**UDP (entries 1 to 153 of 307)**

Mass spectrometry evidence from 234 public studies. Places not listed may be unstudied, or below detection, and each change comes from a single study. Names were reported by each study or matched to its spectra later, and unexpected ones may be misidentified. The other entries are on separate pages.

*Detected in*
- liver (Mus musculus) | 18 studies
- infected red blood cells (Plasmodium falciparum with Homo sapiens) | 12 studies
- kidney (Mus musculus) | 8 studies
- blood plasma (Homo sapiens) | 6 studies
- K562 cells (Homo sapiens) | 6 studies
- heart (Mus musculus) | 5 studies
- cultured cells (Escherichia coli) | 4 studies
- blood plasma (Mus musculus) | 4 studies
- brain (Mus musculus) | 4 studies
- MDA-MB-231 cells (Homo sapiens) | 3 studies
- left ventricle (Homo sapiens) | 3 studies
- bone marrow-derived macrophages (Mus musculus) | 3 studies
- skeletal muscle (Mus musculus) | 3 studies
- spleen (Mus musculus) | 3 studies
- lung (Mus musculus) | 3 studies
- hippocampus (Mus musculus) | 3 studies
- cultured cells (Synechococcus elongatus) | 3 studies
- larva (Danio rerio) | 2 studies
- cultured cells (Enterococcus faecalis) | 2 studies
- pancreas (Homo sapiens) | 2 studies
- skeletal muscle (Homo sapiens) | 2 studies
- MCF-7 cells (Homo sapiens) | 2 studies
- platelets (Homo sapiens) | 2 studies
- A375 cells (Homo sapiens) | 2 studies
- HEK293 cells (Homo sapiens) | 2 studies
- SEM cells (Homo sapiens) | 2 studies
- RAW264.7 cells (Mus musculus) | 2 studies
- cecal contents (Mus musculus) | 2 studies
- CD8+ T cells (Mus musculus) | 2 studies
- CD4+ T cells (Mus musculus) | 2 studies
- colon (Mus musculus) | 2 studies
- retina (Mus musculus) | 2 studies
- frontal cortex (Mus musculus) | 2 studies
- cortex (Mus musculus) | 2 studies
- liver (Rattus norvegicus) | 2 studies
- right ventricle (Rattus norvegicus) | 2 studies
- lung (Rattus norvegicus) | 2 studies
- cultured cells (Saccharomyces cerevisiae) | 2 studies
- whole plant (Arabidopsis thaliana) | 1 study
- cultured cells (Bacillus subtilis) | 1 study
- plant tissue (Begonia cucullata) | 1 study
- whole animal (Caenorhabditis elegans) | 1 study
- L1 larva (Caenorhabditis elegans) | 1 study
- cultured cells (Candida albicans) | 1 study
- protonema (Ceratodon purpureus) | 1 study
- plant tissue (Coptis chinensis) | 1 study
- mother bulb (Corydalis yanhusuo) | 1 study
- son bulb (Corydalis yanhusuo) | 1 study
- CHO cells (Cricetulus griseus) | 1 study
- embryo (Danio rerio) | 1 study
- liver (Danio rerio) | 1 study
- whole body (Drosophila melanogaster) | 1 study
- whole body (Drosophila pseudoobscura) | 1 study
- fruit (Eriobotrya japonica) | 1 study
- HEK293T cells (Homo sapiens) | 1 study
- RKO cells (Homo sapiens) | 1 study
- PLC cells (Homo sapiens) | 1 study
- tumor-infiltrating myeloid cells (Homo sapiens) | 1 study
- SNU-668 cells (Homo sapiens) | 1 study
- liver (Homo sapiens) | 1 study
- AML cell lines (Homo sapiens) | 1 study
- iPSC-derived neurons (Homo sapiens) | 1 study
- HT-29 cells (Homo sapiens) | 1 study
- HTR-8/SVneo cells (Homo sapiens) | 1 study
- fibroblasts (Homo sapiens) | 1 study
- NCI/ADR-RES cells (Homo sapiens) | 1 study
- red blood cells (Homo sapiens) | 1 study
- 8988T cells (Homo sapiens) | 1 study
- blood platelets (Homo sapiens) | 1 study
- HT-1080 cells (Homo sapiens) | 1 study
- HK-2 cells (Homo sapiens) | 1 study
- 786-O cells (Homo sapiens) | 1 study
- 786-M1A cells (Homo sapiens) | 1 study
- 786-M2A cells (Homo sapiens) | 1 study
- HOG cells (Homo sapiens) | 1 study
- MOLM-13 cells (Homo sapiens) | 1 study
- neutrophils (Homo sapiens) | 1 study
- fallopian tube epithelial cells (Homo sapiens) | 1 study
- ovarian cancer cells (Homo sapiens) | 1 study
- UOK262 cells (Homo sapiens) | 1 study
- right ventricle (Homo sapiens) | 1 study
- ICC21 cells (Homo sapiens) | 1 study
- cerebrospinal fluid (Homo sapiens) | 1 study
- blood serum (Homo sapiens) | 1 study
- multiple myeloma cells (Homo sapiens) | 1 study
- peripheral blood mononuclear cells (Homo sapiens) | 1 study
- tumor-associated myeloid cells (Homo sapiens) | 1 study
- colorectal cancer cells (Homo sapiens) | 1 study
- KURAMOCHI cells (Homo sapiens) | 1 study
- xenograft tumor (Homo sapiens with Mus musculus) | 1 study
- cortical organoids (Homo sapiens) | 1 study
- glioblastoma cells (Homo sapiens) | 1 study
- JHOC-5 cells (Homo sapiens) | 1 study
- U2OS cells (Homo sapiens) | 1 study
- BT-474 cells (Homo sapiens) | 1 study
- pulmonary artery smooth muscle cells (Homo sapiens) | 1 study
- MDA-MB-453 cells (Homo sapiens) | 1 study
- lymphoblastoid cells (Homo sapiens) | 1 study
- iPSC-derived cardiomyocytes (Homo sapiens) | 1 study
- lung tumor (Homo sapiens) | 1 study
- MIA PaCa-2 cells (Homo sapiens) | 1 study
- red blood cells (Homo sapiens with Plasmodium falciparum) | 1 study
- CAR-T cells (Homo sapiens) | 1 study
- blood (Homo sapiens) | 1 study
- CAL-51 cells (Homo sapiens) | 1 study
- A375-VR cells (Homo sapiens) | 1 study
- natural killer cells (Homo sapiens) | 1 study
- IMR-90 cells (Homo sapiens) | 1 study
- A549 cells (Homo sapiens) | 1 study
- H1299 cells (Homo sapiens) | 1 study
- A-498 cells (Homo sapiens) | 1 study
- UMRC-2 cells (Homo sapiens) | 1 study
- UMRC-6 cells (Homo sapiens) | 1 study
- clear cell renal cell carcinoma (Homo sapiens) | 1 study
- kidney (Homo sapiens) | 1 study
- cerebral cortex (Homo sapiens) | 1 study
- lymphoblastoid cell lines (Homo sapiens) | 1 study
- neural progenitor cells (Homo sapiens) | 1 study
- iPSC-derived forebrain neurons (Homo sapiens) | 1 study
- NALM-6 cells (Homo sapiens) | 1 study
- REH cells (Homo sapiens) | 1 study
- PC-3 cells (Homo sapiens) | 1 study
- MDS-L cells (Homo sapiens) | 1 study
- SEM cells from CNS (Homo sapiens) | 1 study
- glioma stem cells (Homo sapiens) | 1 study
- pupa (Megachile rotundata) | 1 study
- cecal contents (Mesocricetus auratus) | 1 study
- HY19636 cells (Mus musculus) | 1 study
- brown adipocytes (Mus musculus) | 1 study
- placenta (Mus musculus) | 1 study
- T cells (Mus musculus) | 1 study
- bone marrow (Mus musculus) | 1 study
- induced pluripotent stem cells (Mus musculus) | 1 study
- embryonic stem cells (Mus musculus) | 1 study
- feces (Mus musculus with Bacteroides acidifaciens) | 1 study
- feces (Mus musculus with Clostridia) | 1 study
- RAW264.7 cells (Mus musculus with murine norovirus 1) | 1 study
- kidney cortex (Mus musculus) | 1 study
- quadriceps muscle (Mus musculus) | 1 study
- feces (Mus musculus) | 1 study
- soft tissue sarcoma (Mus musculus) | 1 study
- intestinal organoids (Mus musculus) | 1 study
- podocytes (Mus musculus) | 1 study
- brown adipose tissue (Mus musculus) | 1 study
- cerebrospinal fluid (Mus musculus) | 1 study
- peritoneal macrophages (Mus musculus) | 1 study
- peritoneal macrophages (Mus musculus with Homo sapiens) | 1 study
- stress erythroid progenitors (Mus musculus) | 1 study
- duodenum (Mus musculus) | 1 study
- skeletal muscle (upper arm) (Mus musculus) | 1 study
- 4T1 cells (Mus musculus) | 1 study
- hematopoietic stem and progenitor cells (Mus musculus) | 1 study
- activated B cells (Mus musculus) | 1 study